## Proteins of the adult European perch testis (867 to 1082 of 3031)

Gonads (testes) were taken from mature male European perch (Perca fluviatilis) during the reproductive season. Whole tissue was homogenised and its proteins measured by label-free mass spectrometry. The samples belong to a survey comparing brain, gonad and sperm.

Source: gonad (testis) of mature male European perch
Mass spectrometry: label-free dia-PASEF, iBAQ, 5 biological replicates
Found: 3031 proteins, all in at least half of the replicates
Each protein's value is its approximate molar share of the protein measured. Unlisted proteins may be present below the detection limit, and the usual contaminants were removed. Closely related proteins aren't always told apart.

rank	gene_or_accession	protein	amount (ppm)	seen_in
867	EPR50_G00199460	Metallo-beta-lactamase domain-containing protein 1	47	5/5
868	A0A484DLX2	NUDE domain-containing protein	47	5/5
869	A0A484CUU6	ATP-dependent (S)-NAD(P)H-hydrate dehydratase	47	5/5
870	A0A6A5FRR8	Uncharacterized protein	47	5/5
871	A0A6A5ELZ2	DFDF domain-containing protein	47	5/5
872	A0A6A5FGC9	Cilia- and flagella-associated protein 157	47	4/5
873	A0A6A5ECH2	Cationic amino acid transporter C-terminal domain-containing protein	46	5/5
874	A0A6A5DUW3	POU domain protein	46	5/5
875	A0A6A5DNB9	ATP synthase subunit gamma	46	4/5
876	A0A6A5EDH9	Long-chain specific acyl-CoA dehydrogenase, mitochondrial	46	3/5
877	A0A6A5FK95	U1-type domain-containing protein	46	5/5
878	A0A6A5FED4	S-formylglutathione hydrolase	46	3/5
879	PFLUV_G00007940	Uncharacterized protein	46	4/5
880	A0A6A5E7W0	Serine/threonine protein phosphatase 2A regulatory subunit	46	5/5
881	A0A6A5E192	Tensin-1	46	5/5
882	A0A484DFS6	RING-type domain-containing protein	46	5/5
883	A0A6A5E289	Anterior gradient 1	46	5/5
884	A0A484DMY5	Casein kinase I isoform gamma-1	46	4/5
885	A0A6A5EWI4	Sterol carrier protein 2	46	4/5
886	A0A6A5E7G5	SH3 domain-containing protein	46	4/5
887	A0A6A5FJC5	Peptidase S1 domain-containing protein	46	4/5
888	A0A484D2Z4	MPN domain-containing protein	46	5/5
889	EPR50_G00212370	PPM-type phosphatase domain-containing protein	46	5/5
890	A0A6A5EFT3	Voltage-dependent anion-selective channel protein 3	46	5/5
891	A0A484CZD5	Enoyl CoA hydratase domain containing 2	46	5/5
892	A0A6A5EFK1	Matrin-type domain-containing protein	45	5/5
893	A0A484CZG7	Gamma-aminobutyric acid receptor subunit pi	45	5/5
894	A0A6A5DW77	Microtubule-associated protein	45	5/5
895	A0A484D2U1	Coiled-coil domain-containing protein 33	45	5/5
896	A0A484C768	Homeobox domain-containing protein	45	5/5
897	EPR50_G00193930	Ig-like domain-containing protein	45	5/5
898	PFLUV_G00017200	Sushi domain-containing protein	45	5/5
899	A0A484CKC3	Protein FAM92A1	45	5/5
900	A0A6A5ENP6	NIF system FeS cluster assembly NifU N-terminal domain-containing protein	45	5/5
901	A0A484CD66	inositol-3-phosphate synthase	44	5/5
902	PFLUV_G00074200	Calcineurin B homologous protein 3	44	5/5
903	A0A6A5EFN5	Isoamyl acetate-hydrolyzing esterase 1 homolog	44	3/5
904	A0A6A5FP23	Calpain catalytic domain-containing protein	44	5/5
905	A0A484D993	2,4-dienoyl-CoA reductase [(3E)-enoyl-CoA-producing]	44	4/5
906	PFLUV_G00195280	PDZ domain-containing protein	44	5/5
907	PFLUV_G00242500	G-protein coupled receptors family 1 profile domain-containing protein	44	4/5
908	A0A484CRR6	Radixin	44	4/5
909	A0A484CM84	Ig-like domain-containing protein	44	4/5
910	PFLUV_G00024380	RNA 2-O ribose methyltransferase substrate binding domain-containing protein	44	5/5
911	PFLUV_G00228370	Uncharacterized protein	44	5/5
912	PFLUV_G00276820	Pseudouridine 5'-phosphatase	44	4/5
913	A0A484CXB6	Elongation factor 1-gamma	44	5/5
914	A0A484BZ31	ATP-sensitive inward rectifier potassium channel 8	44	5/5
915	A0A484CBC6	Protein arginine methyltransferase NDUFAF7	43	5/5
916	PFLUV_G00021950	Elastin	43	5/5
917	A0A484CM33	Apoptosis-inducing factor 1, mitochondrial	43	5/5
918	A0A484CH63	Homeobox domain-containing protein	43	5/5
919	A0A6A5FNN6	NADH dehydrogenase [ubiquinone] iron-sulfur protein 3, mitochondrial	43	4/5
920	A0A6A5EDB0	Transcription factor AP-2 C-terminal domain-containing protein	43	5/5
921	A0A6A5F6A1	Beta-crystallin B3	43	5/5
922	A0A6A5F7V1	Spindle and kinetochore-associated protein 1	43	5/5
923	A0A484CAY6	Protein FAM184A/B N-terminal domain-containing protein	43	5/5
924	PFLUV_G00204270	Fructose-1,6-bisphosphatase 1	43	4/5
925	A0A6A5DTV4	Ubiquinone biosynthesis protein COQ4 homolog, mitochondrial	43	5/5
926	A0A6A5DX98	Leukotriene A(4) hydrolase	42	4/5
927	EPR50_G00182670	C2H2-type domain-containing protein	42	4/5
928	A0A484D1G1	Amino acid transporter transmembrane domain-containing protein	42	5/5
929	A0A484CP08	GTF2I repeat domain containing 1	42	5/5
930	PFLUV_G00129790	Biliverdin reductase A	42	5/5
931	A0A484D6H5	Nudix hydrolase domain-containing protein	42	5/5
932	A0A6A5FJ86	Interferon-induced GTP-binding protein Mx	42	5/5
933	A0A6A5EA78	Translin-associated protein X	42	5/5
934	PFLUV_G00219110	EMI domain-containing protein	42	4/5
935	A0A6A5F109	Homeobox domain-containing protein	42	5/5
936	A0A6A5EA66	Rho GTPase-activating protein 24	42	5/5
937	A0A6A5FCB7	Cytochrome c oxidase subunit 4	42	4/5
938	A0A6A5F8P8	Large ribosomal subunit protein uL29m	42	5/5
939	A0A6A5EB99	CARD domain-containing protein	42	5/5
940	PFLUV_G00063270	Glutamate receptor	42	5/5
941	A0A6A5E5I1	Transcription factor E2-alpha	41	5/5
942	A0A484C6S2	Centrosomal protein of 131 kDa	41	5/5
943	A0A484DGJ0	RING-type domain-containing protein	41	5/5
944	A0A484C310	Isocitrate dehydrogenase	41	5/5
945	PFLUV_G00161030	Lipocalin/cytosolic fatty-acid binding domain-containing protein	41	3/5
946	A0A6A5F8M9	Carboxypeptidase Q	41	5/5
947	A0A484DI34	ABC1 atypical kinase-like domain-containing protein	41	5/5
948	PFLUV_G00198930	Sperm-associated antigen 8	41	5/5
949	A0A484CH61	Uncharacterized protein	41	5/5
950	A0A484CHV6	Amidohydrolase-related domain-containing protein	41	5/5
951	A0A484CG15	RNA-binding protein 4.1	41	5/5
952	A0A484C3R4	Pinin	41	5/5
953	A0A6A5E2G6	PH domain-containing protein	41	5/5
954	EPR50_G00195320	RING-type domain-containing protein	41	5/5
955	A0A6A5E319	Ezrin	41	5/5
956	PFLUV_G00262950	NADH-cytochrome b5 reductase	41	4/5
957	A0A6A5F1M2	SH3 domain-binding protein 5	41	5/5
958	A0A484D6S7	CHCH domain-containing protein	40	4/5
959	EPR50_G00212940	NADH dehydrogenase [ubiquinone] 1 beta subcomplex subunit 8, mitochondrial	40	4/5
960	PFLUV_G00259980	Synaptonemal complex protein 2 Spt16M-like domain-containing protein	40	5/5
961	EPR50_G00236580	Hemopexin	40	4/5
962	A0A6A5FCE9	Calretinin	40	5/5
963	A0A6A5E0R5	Voltage-dependent calcium channel gamma-6 subunit	40	5/5
964	A0A484C3U1	VWFA domain-containing protein	40	5/5
965	EPR50_G00183050	Uncharacterized protein	40	5/5
966	PFLUV_G00185190	Uncharacterized protein	40	5/5
967	A0A484CKV8	Ion transport domain-containing protein	40	5/5
968	A0A6A5E220	EF-hand domain-containing protein	40	4/5
969	PFLUV_G00168590	N-acylneuraminate cytidylyltransferase	40	3/5
970	A0A484CDZ9	Hcy-binding domain-containing protein	40	5/5
971	A0A6A5EK19	AAA+ ATPase domain-containing protein	39	5/5
972	PFLUV_G00030560	Bifunctional purine biosynthesis protein ATIC	39	5/5
973	A0A484D890	Coiled-coil domain-containing protein 105	39	5/5
974	A0A484CEP8	Glutamine synthetase	39	5/5
975	A0A6A5EL98	PPIase cyclophilin-type domain-containing protein	39	3/5
976	A0A6A5FEJ3	Serpin H1	39	5/5
977	A0A6A5ELM4	Branched-chain-amino-acid aminotransferase	39	5/5
978	PFLUV_G00105700	Thimet oligopeptidase	39	3/5
979	PFLUV_G00197320	Uncharacterized protein	39	5/5
980	EPR50_G00203440	Rho-GAP domain-containing protein	39	5/5
981	A0A484CXF1	Xaa-Pro aminopeptidase 2	39	4/5
982	PFLUV_G00184480	B30.2/SPRY domain-containing protein	39	5/5
983	PFLUV_G00262430	Phorbol-ester/DAG-type domain-containing protein	39	5/5
984	A0A6A5DVF3	Carboxylesterase type B domain-containing protein	38	5/5
985	A0A6A5EAV8	KHA domain-containing protein	38	5/5
986	EPR50_G00081590	Corticotropin-releasing factor domain-containing protein	38	5/5
987	A0A484CVJ2	CASP8 and FADD-like apoptosis regulator	38	5/5
988	A0A6A5FLQ6	Integrator complex subunit 11	38	5/5
989	EPR50_G00002880	SAM domain-containing protein	38	5/5
990	EPR50_G00086180	Uncharacterized protein	38	5/5
991	A0A6A5EAE2	Glutamine synthetase	38	5/5
992	A0A6A5EED3	acetyl-CoA C-acetyltransferase	38	4/5
993	EPR50_G00138780	Schwannomin interacting protein 1 C-terminal domain-containing protein	38	4/5
994	A0A484C653	Transmembrane 9 superfamily member	38	4/5
995	A0A6A5EXW8	Mitogen-activated protein kinase	38	4/5
996	A0A6A5FEG5	COMM domain-containing protein	38	5/5
997	PFLUV_G00121770	Uncharacterized protein	38	5/5
998	A0A6A5EJD0	Fibroblast growth factor	37	5/5
999	PFLUV_G00158510	Apolipoprotein Ea	37	4/5
1000	A0A484C365	Na(+)/H(+) exchange regulatory cofactor NHE-RF1	37	3/5
1001	A0A484D2P8	Tight junction protein ZO-1-like	37	5/5
1002	A0A6A5FKX7	Dehydrogenase/reductase SDR family member 11	37	5/5
1003	PFLUV_G00184770	CXXC-type domain-containing protein	37	5/5
1004	PFLUV_G00052780	Uncharacterized protein	37	5/5
1005	PFLUV_G00145990	Ig-like domain-containing protein	37	5/5
1006	A0A484CBU0	Peptidyl-prolyl cis-trans isomerase	37	5/5
1007	PFLUV_G00260600	Uncharacterized protein	37	5/5
1008	A0A484D459	Glucose-6-phosphate isomerase	37	5/5
1009	A0A6A5DSP6	Vertnin	37	5/5
1010	A0A6A5EAB4	Shisa family member 2b	37	4/5
1011	A0A6A5EG83	Homeobox domain-containing protein	37	5/5
1012	PFLUV_G00201390	C2 domain-containing protein	37	5/5
1013	A0A6A5EQG4	Arf-GAP with coiled-coil, ANK repeat and PH domain-containing protein	37	5/5
1014	EPR50_G00244570	Reverse transcriptase zinc-binding domain-containing protein	37	5/5
1015	PFLUV_G00216970	Ig-like domain-containing protein	37	5/5
1016	A0A6A5E6Y1	Uncharacterized protein	37	5/5
1017	A0A6A5FM27	Tubulin beta chain	37	4/5
1018	A0A484D832	Ubiquitin carboxyl-terminal hydrolase	37	5/5
1019	A0A6A5F3H6	IPT/TIG domain-containing protein	36	5/5
1020	A0A6A5DMQ6	Sodium channel protein	36	5/5
1021	A0A484CBJ4	VWFA domain-containing protein	36	5/5
1022	PFLUV_G00050200	G-protein coupled receptors family 1 profile domain-containing protein	36	5/5
1023	A0A6A5EKU0	enoyl-CoA hydratase	36	5/5
1024	A0A6A5EH24	FIP-RBD domain-containing protein	36	5/5
1025	A0A6A5DWU1	5'-nucleotidase	36	5/5
1026	A0A484DHQ4	Mitochondrial fission factor	36	5/5
1027	PFLUV_G00154810	C2H2-type domain-containing protein	36	5/5
1028	A0A6A5F2E5	polynucleotide adenylyltransferase	36	5/5
1029	A0A6A5FR94	protein kinase C	36	5/5
1030	EPR50_G00230880	Uncharacterized protein	36	5/5
1031	PFLUV_G00263180	Uncharacterized protein	36	5/5
1032	A0A6A5EYV3	E3 ubiquitin-protein ligase	36	5/5
1033	A0A484CEE6	SH3 domain-containing protein	36	4/5
1034	A0A6A5FME1	U3 small nucleolar RNA-associated protein 6 homolog	35	5/5
1035	PFLUV_G00154710	Biotinidase	35	5/5
1036	A0A6A5EEL5	ZAD domain-containing protein	35	5/5
1037	A0A484CUK6	Tr-type G domain-containing protein	35	5/5
1038	A0A6A5FLY2	Kynurenine formamidase	35	5/5
1039	A0A6A5E5Y5	Proto-oncogene tyrosine-protein kinase receptor Ret	35	5/5
1040	PFLUV_G00184390	IF rod domain-containing protein	35	5/5
1041	A0A6A5FNR3	HECT domain-containing protein	35	5/5
1042	A0A6A5EA63	YjeF N-terminal domain-containing protein	35	4/5
1043	A0A484D5C2	phosphatidylinositol-4,5-bisphosphate 3-kinase	35	5/5
1044	EPR50_G00232290	Adenosylhomocysteinase	35	5/5
1045	PFLUV_G00064780	PDZ domain-containing protein	35	5/5
1046	EPR50_G00057410	snRNA-activating protein complex subunit 4	35	5/5
1047	A0A484CX06	Dihydropteridine reductase	35	5/5
1048	A0A6A5EDS8	TGF-beta family profile domain-containing protein	35	5/5
1049	EPR50_G00172890	X-ray repair complementing defective repair in Chinese hamster cells 4	35	5/5
1050	A0A6A5FHD5	Large ribosomal subunit protein eL6	35	3/5
1051	PFLUV_G00174440	Suppressor of cytokine signaling 1a	35	4/5
1052	A0A484CKL3	E2F/DP family winged-helix DNA-binding domain-containing protein	35	5/5
1053	A0A6A5EDU8	Ribonucleoside-diphosphate reductase subunit M2	35	5/5
1054	EPR50_G00224760	Uncharacterized protein	35	4/5
1055	A0A6A5F8Y3	Angiopoietin-related protein 4	35	5/5
1056	A0A6A5ERH9	RRM domain-containing protein	34	5/5
1057	PFLUV_G00196430	Ig-like domain-containing protein	34	4/5
1058	A0A6A5F9L3	Tr-type G domain-containing protein	34	5/5
1059	A0A6A5FHI9	RRM domain-containing protein	34	5/5
1060	PFLUV_G00172210	Heat shock protein 70	34	5/5
1061	A0A6A5EMH1	Translocon-associated protein subunit delta	34	5/5
1062	A0A6A5E8C8	acetyl-CoA C-acetyltransferase	34	5/5
1063	A0A484C807	Serpin domain-containing protein	34	4/5
1064	A0A6A5FGV0	Synaptic vesicle 2-related protein	34	5/5
1065	A0A6A5EW28	Protein Mis18-alpha	34	4/5
1066	A0A6A5F5V6	Testis-expressed protein 49	34	3/5
1067	EPR50_G00164670	IF rod domain-containing protein	34	5/5
1068	PFLUV_G00002840	Ig-like domain-containing protein	34	5/5
1069	A0A6A5EFD1	Complement factor I	34	5/5
1070	A0A6A5F700	DH domain-containing protein	34	5/5
1071	A0A6A5EQM5	Uncharacterized protein	34	4/5
1072	A0A6A5DUG6	receptor protein-tyrosine kinase	34	4/5
1073	C3UZW1	Fructose-bisphosphate aldolase	34	5/5
1074	A0A6A5F8M8	Major facilitator superfamily (MFS) profile domain-containing protein	34	5/5
1075	PFLUV_G00131120	SAP domain-containing protein	34	5/5
1076	PFLUV_G00126390	Protein FAM198B	34	5/5
1077	A0A484CFJ1	Homeobox domain-containing protein	34	4/5
1078	A0A6A5E5S5	DDB1- and CUL4-associated factor 10	34	5/5
1079	A0A484D197	G1/S-specific cyclin-D2	34	5/5
1080	A0A6A5FIS3	Uncharacterized protein	34	5/5
1081	A0A6A5EUP4	Tubulin gamma chain	34	5/5
1082	A0A6A5FCB1	Glucocorticoid-induced transcript 1 protein	34	5/5